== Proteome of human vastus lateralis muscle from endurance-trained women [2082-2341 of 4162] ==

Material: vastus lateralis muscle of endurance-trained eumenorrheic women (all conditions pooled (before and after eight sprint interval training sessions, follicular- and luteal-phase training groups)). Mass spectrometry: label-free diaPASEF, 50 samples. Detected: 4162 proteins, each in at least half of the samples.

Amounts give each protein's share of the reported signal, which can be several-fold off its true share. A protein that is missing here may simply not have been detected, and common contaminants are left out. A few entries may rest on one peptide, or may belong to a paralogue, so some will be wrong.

- LRG1 – Leucine-rich alpha-2-glycoprotein [P02750]	22 ppm
- USP24 – Ubiquitin carboxyl-terminal hydrolase 24 [Q9UPU5]	22 ppm
- AKT1S1 – Proline-rich AKT1 substrate 1 [Q96B36]	22 ppm
- LGALS7 – Galectin-7 [P47929]	22 ppm
- GCLM – Glutamate--cysteine ligase regulatory subunit [P48507]	22 ppm
- OGT – UDP-N-acetylglucosamine--peptide N-acetylglucosaminyltransferase 110 kDa subunit [O15294]	22 ppm
- TRIAP1 – TP53-regulated inhibitor of apoptosis 1 [O43715]	22 ppm
- DNPH1 – 5-hydroxymethyl-dUMP N-hydrolase [O43598]	22 ppm
- EIF3D – Eukaryotic translation initiation factor 3 subunit D [O15371]	22 ppm
- CNP – 2',3'-cyclic-nucleotide 3'-phosphodiesterase [P09543]	22 ppm
- TRIM28 – Transcription intermediary factor 1-beta [Q13263]	22 ppm
- MAPRE3 – Microtubule-associated protein RP/EB family member 3 [Q9UPY8]	22 ppm
- STT3A – Dolichyl-diphosphooligosaccharide--protein glycosyltransferase subunit STT3A [P46977]	22 ppm
- RRAS2 – Ras-related protein R-Ras2 [P62070]	22 ppm
- PPCS – Phosphopantothenate--cysteine ligase [Q9HAB8]	22 ppm
- EPB42 – Protein 4.2 [P16452]	22 ppm
- PELO – Protein pelota homolog [Q9BRX2]	22 ppm
- CAPN7 – Calpain-7 [Q9Y6W3]	22 ppm
- TMED4 – Transmembrane emp24 domain-containing protein 4 [Q7Z7H5]	22 ppm
- S100A8 – Protein S100-A8 [P05109]	22 ppm
- CLPB – Mitochondrial disaggregase [Q9H078]	22 ppm
- ALYREF – THO complex subunit 4 [Q86V81]	22 ppm
- EIF3M – Eukaryotic translation initiation factor 3 subunit M [Q7L2H7]	22 ppm
- GSK3B – Glycogen synthase kinase-3 beta [P49841]	22 ppm
- AKR1C1 – Aldo-keto reductase family 1 member C1 [Q04828]	22 ppm
- MRPL33 – Large ribosomal subunit protein bL33m [O75394]	22 ppm
- TPD52L1 – Tumor protein D53 [Q16890]	22 ppm
- IGLL5 – Immunoglobulin lambda-like polypeptide 5 [B9A064]	22 ppm
- HYOU1 – Hypoxia up-regulated protein 1 [Q9Y4L1]	22 ppm
- CNRIP1 – CB1 cannabinoid receptor-interacting protein 1 [Q96F85]	22 ppm
- GADD45GIP1 – Large ribosomal subunit protein mL64 [Q8TAE8]	22 ppm
- C5 – Complement C5 [P01031]	22 ppm
- CCAR2 – Cell cycle and apoptosis regulator protein 2 [Q8N163]	21 ppm
- RPL10 – Large ribosomal subunit protein uL16 [P27635]	21 ppm
- MSRB3 – Methionine-R-sulfoxide reductase B3 [Q8IXL7]	21 ppm
- UBA6 – Ubiquitin-like modifier-activating enzyme 6 [A0AVT1]	21 ppm
- CARS1 – Cysteine--tRNA ligase, cytoplasmic [P49589]	21 ppm
- PPTC7 – Protein phosphatase PTC7 homolog [Q8NI37]	21 ppm
- RHOT1 – Mitochondrial Rho GTPase 1 [Q8IXI2]	21 ppm
- LGALS3 – Galectin-3 [P17931]	21 ppm
- NUTF2 – Nuclear transport factor 2 [P61970]	21 ppm
- GIMAP4 – GTPase IMAP family member 4 [Q9NUV9]	21 ppm
- PUF60 – Poly(U)-binding-splicing factor PUF60 [Q9UHX1]	21 ppm
- SUOX – Sulfite oxidase, mitochondrial [P51687]	21 ppm
- CLPP – ATP-dependent Clp protease proteolytic subunit, mitochondrial [Q16740]	21 ppm
- PPP6C – Serine/threonine-protein phosphatase 6 catalytic subunit [O00743]	21 ppm
- BAX – Apoptosis regulator BAX [Q07812]	21 ppm
- MARCKS – Myristoylated alanine-rich C-kinase substrate [P29966]	21 ppm
- SF3B3 – Splicing factor 3B subunit 3 [Q15393]	21 ppm
- PPIC – Peptidyl-prolyl cis-trans isomerase C [P45877]	21 ppm
- ARHGEF6 – Rho guanine nucleotide exchange factor 6 [Q15052]	21 ppm
- PNKD – Probable thioesterase PNKD [Q8N490]	21 ppm
- RFX1 – MHC class II regulatory factor RFX1 [P22670]	21 ppm
- TJP2 – Tight junction protein 2 [Q9UDY2]	21 ppm
- TXNRD2 – Thioredoxin reductase 2, mitochondrial [Q9NNW7]	21 ppm
- NUDT8 – Mitochondrial coenzyme A diphosphatase NUDT8 [Q8WV74]	21 ppm
- CARD19 – Caspase recruitment domain-containing protein 19 [Q96LW7]	21 ppm
- SKIC2 – Superkiller complex protein 2 [Q15477]	21 ppm
- AGTPBP1 – Cytosolic carboxypeptidase 1 [Q9UPW5]	21 ppm
- HK2 – Hexokinase-2 [P52789]	21 ppm
- PGAM5 – Serine/threonine-protein phosphatase PGAM5, mitochondrial [Q96HS1]	21 ppm
- USP11 – Ubiquitin carboxyl-terminal hydrolase 11 [P51784]	21 ppm
- TPPP3 – Tubulin polymerization-promoting protein family member 3 [Q9BW30]	21 ppm
- HDGFL3 – Hepatoma-derived growth factor-related protein 3 [Q9Y3E1]	21 ppm
- C19orf12 – Protein C19orf12 [Q9NSK7]	21 ppm
- MPP1 – 55 kDa erythrocyte membrane protein [Q00013]	21 ppm
- FYTTD1 – UAP56-interacting factor [Q96QD9]	21 ppm
- CCDC168 – Leucine-rich repeat transmembrane protein CCDC168 [Q8NDH2]	21 ppm
- SNX2 – Sorting nexin-2 [O60749]	21 ppm
- COMT – Catechol O-methyltransferase [P21964]	21 ppm
- MAPK1IP1L – MAPK-interacting and spindle-stabilizing protein-like [Q8NDC0]	21 ppm
- GAR1 – H/ACA ribonucleoprotein complex subunit 1 [Q9NY12]	21 ppm
- TMEM177 – Transmembrane protein 177 [Q53S58]	21 ppm
- KPNA4 – Importin subunit alpha-3 [O00629]	21 ppm
- MTIF2 – Translation initiation factor IF-2, mitochondrial [P46199]	21 ppm
- ITIH1 – Inter-alpha-trypsin inhibitor heavy chain H1 [P19827]	21 ppm
- STMN1 – Stathmin [P16949]	21 ppm
- CNN1 – Calponin-1 [P51911]	21 ppm
- DNAJB2 – DnaJ homolog subfamily B member 2 [P25686]	21 ppm
- SLC1A4 – Neutral amino acid transporter A [P43007]	21 ppm
- ASB4 – Ankyrin repeat and SOCS box protein 4 [Q9Y574]	21 ppm
- LANCL2 – LanC-like protein 2 [Q9NS86]	21 ppm
- RTN3 – Reticulon-3 [O95197]	21 ppm
- PGM3 – Phosphoacetylglucosamine mutase [O95394]	21 ppm
- RANBP1 – Ran-specific GTPase-activating protein [P43487]	21 ppm
- HM13 – Signal peptide peptidase [Q8TCT9]	21 ppm
- SLC20A2 – Sodium-dependent phosphate transporter 2 [Q08357]	21 ppm
- CA14 – Carbonic anhydrase 14 [Q9ULX7]	21 ppm
- MFN2 – Mitofusin-2 [O95140]	21 ppm
- RPA1 – Replication protein A 70 kDa DNA-binding subunit [P27694]	21 ppm
- SEMA3C – Semaphorin-3C [Q99985]	21 ppm
- CNPY2 – Protein canopy homolog 2 [Q9Y2B0]	21 ppm
- VAMP5 – Vesicle-associated membrane protein 5 [O95183]	20 ppm
- DIP2C – Disco-interacting protein 2 homolog C [Q9Y2E4]	20 ppm
- ARF4 – ADP-ribosylation factor 4 [P18085]	20 ppm
- ATXN10 – Ataxin-10 [Q9UBB4]	20 ppm
- F9 – Coagulation factor IX [P00740]	20 ppm
- KBTBD12 – Kelch repeat and BTB domain-containing protein 12 [Q3ZCT8]	20 ppm
- POR – NADPH--cytochrome P450 reductase [P16435]	20 ppm
- VPS28 – Vacuolar protein sorting-associated protein 28 homolog [Q9UK41]	20 ppm
- NDRG3 – Protein NDRG3 [Q9UGV2]	20 ppm
- ABI3BP – Target of Nesh-SH3 [Q7Z7G0]	20 ppm
- CHMP1A – Charged multivesicular body protein 1a [Q9HD42]	20 ppm
- RAB4A – Ras-related protein Rab-4A [P20338]	20 ppm
- TFB1M – Dimethyladenosine transferase 1, mitochondrial [Q8WVM0]	20 ppm
- STX18 – Syntaxin-18 [Q9P2W9]	20 ppm
- RALY – RNA-binding protein Raly [Q9UKM9]	20 ppm
- SLC25A19 – Mitochondrial thiamine pyrophosphate carrier [Q9HC21]	20 ppm
- PACSIN2 – Protein kinase C and casein kinase substrate in neurons protein 2 [Q9UNF0]	20 ppm
- C11orf68 – UPF0696 protein C11orf68 [Q9H3H3]	20 ppm
- HLA-C – HLA class I histocompatibility antigen, C alpha chain [P10321]	20 ppm
- SCRN2 – Secernin-2 [Q96FV2]	20 ppm
- GCN1 – Stalled ribosome sensor GCN1 [Q92616]	20 ppm
- EEF1E1 – Eukaryotic translation elongation factor 1 epsilon-1 [O43324]	20 ppm
- PCMTD1 – Protein-L-isoaspartate O-methyltransferase domain-containing protein 1 [Q96MG8]	20 ppm
- EMC10 – ER membrane protein complex subunit 10 [Q5UCC4]	20 ppm
- PPID – Peptidyl-prolyl cis-trans isomerase D [Q08752]	20 ppm
- MIPEP – Mitochondrial intermediate peptidase [Q99797]	20 ppm
- SEPTIN9 – Septin-9 [Q9UHD8]	20 ppm
- ICAM1 – Intercellular adhesion molecule 1 [P05362]	20 ppm
- HMOX2 – Heme oxygenase 2 [P30519]	20 ppm
- DUT – Deoxyuridine 5'-triphosphate nucleotidohydrolase, mitochondrial [P33316]	20 ppm
- HNRNPF – Heterogeneous nuclear ribonucleoprotein F [P52597]	20 ppm
- MME – Neprilysin [P08473]	20 ppm
- MOB4 – MOB-like protein phocein [Q9Y3A3]	20 ppm
- SORD – Sorbitol dehydrogenase [Q00796]	20 ppm
- CD47 – Leukocyte surface antigen CD47 [Q08722]	20 ppm
- SLC4A1AP – Kanadaptin [Q9BWU0]	20 ppm
- CCDC43 – Coiled-coil domain-containing protein 43 [Q96MW1]	20 ppm
- RCC1 – Regulator of chromosome condensation [P18754]	20 ppm
- NATD1 – Protein NATD1 [Q8N6N6]	20 ppm
- SF3B1 – Splicing factor 3B subunit 1 [O75533]	20 ppm
- PSMD9 – 26S proteasome non-ATPase regulatory subunit 9 [O00233]	20 ppm
- EPB41 – Protein 4.1 [P11171]	20 ppm
- SORBS3 – Vinexin [O60504]	20 ppm
- XPO1 – Exportin-1 [O14980]	20 ppm
- DYNC1LI2 – Cytoplasmic dynein 1 light intermediate chain 2 [O43237]	20 ppm
- HDGF – Hepatoma-derived growth factor [P51858]	20 ppm
- PRAF2 – PRA1 family protein 2 [O60831]	20 ppm
- MEMO1 – Protein MEMO1 [Q9Y316]	20 ppm
- NUP88 – Nuclear pore complex protein Nup88 [Q99567]	20 ppm
- ISYNA1 – Inositol-3-phosphate synthase 1 [Q9NPH2]	20 ppm
- MAP2K3 – Dual specificity mitogen-activated protein kinase kinase 3 [P46734]	20 ppm
- SET – Protein SET [Q01105]	20 ppm
- HSPBP1 – Hsp70-binding protein 1 [Q9NZL4]	19 ppm
- LYST – Lysosomal-trafficking regulator [Q99698]	19 ppm
- DNAJB5 – DnaJ homolog subfamily B member 5 [O75953]	19 ppm
- HERC4 – Probable E3 ubiquitin-protein ligase HERC4 [Q5GLZ8]	19 ppm
- SRSF3 – Serine/arginine-rich splicing factor 3 [P84103]	19 ppm
- ACTR2 – Actin-related protein 2 [P61160]	19 ppm
- DEFA1/DEFA3 – Neutrophil defensin 1 [P59665]	19 ppm
- MRPL40 – Large ribosomal subunit protein mL40 [Q9NQ50]	19 ppm
- SLK – STE20-like serine/threonine-protein kinase [Q9H2G2]	19 ppm
- SCAMP3 – Secretory carrier-associated membrane protein 3 [O14828]	19 ppm
- CHID1 – Chitinase domain-containing protein 1 [Q9BWS9]	19 ppm
- SACM1L – Phosphatidylinositol-3-phosphatase SAC1 [Q9NTJ5]	19 ppm
- PTPN1 – Tyrosine-protein phosphatase non-receptor type 1 [P18031]	19 ppm
- MRPL21 – Large ribosomal subunit protein bL21m [Q7Z2W9]	19 ppm
- KCTD12 – BTB/POZ domain-containing protein KCTD12 [Q96CX2]	19 ppm
- PLPP3 – Phospholipid phosphatase 3 [O14495]	19 ppm
- LRRC40 – Leucine-rich repeat-containing protein 40 [Q9H9A6]	19 ppm
- TAPT1 – Transmembrane anterior posterior transformation protein 1 homolog [Q6NXT6]	19 ppm
- COPG2 – Coatomer subunit gamma-2 [Q9UBF2]	19 ppm
- JPT1 – Jupiter microtubule associated homolog 1 [Q9UK76]	19 ppm
- AP1S2 – AP-1 complex subunit sigma-2 [P56377]	19 ppm
- VPS37C – Vacuolar protein sorting-associated protein 37C [A5D8V6]	19 ppm
- CTSB – Cathepsin B [P07858]	19 ppm
- SNX9 – Sorting nexin-9 [Q9Y5X1]	19 ppm
- MYORG – Myogenesis-regulating glycosidase [Q6NSJ0]	19 ppm
- MAPKAPK3 – MAP kinase-activated protein kinase 3 [Q16644]	19 ppm
- TOMM6 – Mitochondrial import receptor subunit TOM6 homolog [Q96B49]	19 ppm
- LMAN2L – VIP36-like protein [Q9H0V9]	19 ppm
- DNAH5 – Dynein axonemal heavy chain 5 [Q8TE73]	19 ppm
- ABCC9 – ATP-binding cassette sub-family C member 9 [O60706]	19 ppm
- EIF1AX – Eukaryotic translation initiation factor 1A, X-chromosomal [P47813]	19 ppm
- ACACA – Acetyl-CoA carboxylase 1 [Q13085]	19 ppm
- SERPINF2 – Alpha-2-antiplasmin [P08697]	19 ppm
- PTER – N-acetyltaurine hydrolase [Q96BW5]	19 ppm
- SERPIND1 – Heparin cofactor 2 [P05546]	19 ppm
- TBC1D9B – TBC1 domain family member 9B [Q66K14]	19 ppm
- PDCD10 – Programmed cell death protein 10 [Q9BUL8]	19 ppm
- CYB5A – Cytochrome b5 [P00167]	19 ppm
- GPAT3 – Glycerol-3-phosphate acyltransferase 3 [Q53EU6]	19 ppm
- ANP32E – Acidic leucine-rich nuclear phosphoprotein 32 family member E [Q9BTT0]	19 ppm
- PHYH – Phytanoyl-CoA dioxygenase, peroxisomal [O14832]	19 ppm
- EIF4A3 – Eukaryotic initiation factor 4A-III [P38919]	19 ppm
- EMC7 – Endoplasmic reticulum membrane protein complex subunit 7 [Q9NPA0]	19 ppm
- USP7 – Ubiquitin carboxyl-terminal hydrolase 7 [Q93009]	19 ppm
- API5 – Apoptosis inhibitor 5 [Q9BZZ5]	19 ppm
- TOMM40L – Mitochondrial import receptor subunit TOM40B [Q969M1]	19 ppm
- CTF1 – Cardiotrophin-1 [Q16619]	19 ppm
- ROCK2 – Rho-associated protein kinase 2 [O75116]	19 ppm
- UBE2R2 – Ubiquitin-conjugating enzyme E2 R2 [Q712K3]	19 ppm
- COPZ2 – Coatomer subunit zeta-2 [Q9P299]	19 ppm
- TMX2 – Thioredoxin-related transmembrane protein 2 [Q9Y320]	19 ppm
- GSK3A – Glycogen synthase kinase-3 alpha [P49840]	19 ppm
- FAM98B – Protein FAM98B [Q52LJ0]	19 ppm
- STAMBP – STAM-binding protein [O95630]	19 ppm
- IER3IP1 – Immediate early response 3-interacting protein 1 [Q9Y5U9]	19 ppm
- YOD1 – Ubiquitin thioesterase OTU1 [Q5VVQ6]	19 ppm
- AGO2 – Protein argonaute-2 [Q9UKV8]	19 ppm
- RPS24 – Small ribosomal subunit protein eS24 [P62847]	19 ppm
- ATP6V0C – V-type proton ATPase 16 kDa proteolipid subunit c [P27449]	19 ppm
- STX4 – Syntaxin-4 [Q12846]	19 ppm
- BTK – Tyrosine-protein kinase BTK [Q06187]	19 ppm
- STAM – Signal transducing adapter molecule 1 [Q92783]	19 ppm
- GART – Trifunctional purine biosynthetic protein adenosine-3 [P22102]	19 ppm
- UMPS – Uridine 5'-monophosphate synthase [P11172]	19 ppm
- MRPS24 – Small ribosomal subunit protein uS3m [Q96EL2]	19 ppm
- MTHFS – 5-formyltetrahydrofolate cyclo-ligase [P49914]	19 ppm
- REXO2 – Oligoribonuclease, mitochondrial [Q9Y3B8]	19 ppm
- KPNA1 – Importin subunit alpha-5 [P52294]	19 ppm
- TKFC – Triokinase/FMN cyclase [Q3LXA3]	19 ppm
- MMRN2 – Multimerin-2 [Q9H8L6]	19 ppm
- ABRAXAS2 – BRISC complex subunit Abraxas 2 [Q15018]	19 ppm
- CORO7 – Coronin-7 [P57737]	19 ppm
- AASDHPPT – L-aminoadipate-semialdehyde dehydrogenase-phosphopantetheinyl transferase [Q9NRN7]	19 ppm
- CIAPIN1 – Anamorsin [Q6FI81]	19 ppm
- MRPS5 – Small ribosomal subunit protein uS5m [P82675]	19 ppm
- ADD1 – Alpha-adducin [P35611]	19 ppm
- UBL5 – Ubiquitin-like protein 5 [Q9BZL1]	19 ppm
- SKIC8 – Superkiller complex protein 8 [Q9GZS3]	19 ppm
- AHCYL1 – S-adenosylhomocysteine hydrolase-like protein 1 [O43865]	19 ppm
- SPDYE21/SPDYE2B/SPDYE16/… – Speedy protein E21 [A0A494C086]	19 ppm
- PRSS23 – Serine protease 23 [O95084]	19 ppm
- STRN3 – Striatin-3 [Q13033]	19 ppm
- ADIRF – Adipogenesis regulatory factor [Q15847]	18 ppm
- DDX28 – Probable ATP-dependent RNA helicase DDX28 [Q9NUL7]	18 ppm
- SCYL2 – SCY1-like protein 2 [Q6P3W7]	18 ppm
- SEPHS1 – Selenide, water dikinase 1 [P49903]	18 ppm
- RILP – Rab-interacting lysosomal protein [Q96NA2]	18 ppm
- MOB1B/MOB1A – MOB kinase activator 1B [Q7L9L4]	18 ppm
- LAMP1 – Lysosome-associated membrane glycoprotein 1 [P11279]	18 ppm
- EARS2 – Nondiscriminating glutamyl-tRNA synthetase EARS2, mitochondrial [Q5JPH6]	18 ppm
- TMEM106B – Transmembrane protein 106B [Q9NUM4]	18 ppm
- STX7 – Syntaxin-7 [O15400]	18 ppm
- BLOC1S2 – Biogenesis of lysosome-related organelles complex 1 subunit 2 [Q6QNY1]	18 ppm
- RNPS1 – RNA-binding protein with serine-rich domain 1 [Q15287]	18 ppm
- BORCS5 – BLOC-1-related complex subunit 5 [Q969J3]	18 ppm
- HLA-DRB1 – HLA class II histocompatibility antigen, DRB1 beta chain [P01911]	18 ppm
- HIF1AN – Hypoxia-inducible factor 1-alpha inhibitor [Q9NWT6]	18 ppm
- SPAG9 – C-Jun-amino-terminal kinase-interacting protein 4 [O60271]	18 ppm
- PSMG1 – Proteasome assembly chaperone 1 [O95456]	18 ppm
- RDH14 – Retinol dehydrogenase 14 [Q9HBH5]	18 ppm
- SNRPA – U1 small nuclear ribonucleoprotein A [P09012]	18 ppm
- PRKAA1 – 5'-AMP-activated protein kinase catalytic subunit alpha-1 [Q13131]	18 ppm
- SEPTIN11 – Septin-11 [Q9NVA2]	18 ppm
- OPA3 – Optic atrophy 3 protein [Q9H6K4]	18 ppm
- ITIH5 – Inter-alpha-trypsin inhibitor heavy chain H5 [Q86UX2]	18 ppm
- SNAP23 – Synaptosomal-associated protein 23 [O00161]	18 ppm
- PAM16 – Mitochondrial import inner membrane translocase subunit TIM16 [Q9Y3D7]	18 ppm
- TEX264 – Testis-expressed protein 264 [Q9Y6I9]	18 ppm
- FBXO6 – F-box only protein 6 [Q9NRD1]	18 ppm
- RBM3 – RNA-binding protein 3 [P98179]	18 ppm
- MCAM – Cell surface glycoprotein MUC18 [P43121]	18 ppm
- CCS – Copper chaperone for superoxide dismutase [O14618]	18 ppm
- ATP6V1A – V-type proton ATPase catalytic subunit A [P38606]	18 ppm
- SNRPGP15/SNRPG – Putative small nuclear ribonucleoprotein G-like protein 15 [A8MWD9]	18 ppm
- EEPD1 – Endonuclease/exonuclease/phosphatase family domain-containing protein 1 [Q7L9B9]	18 ppm
- EZR – Ezrin [P15311]	18 ppm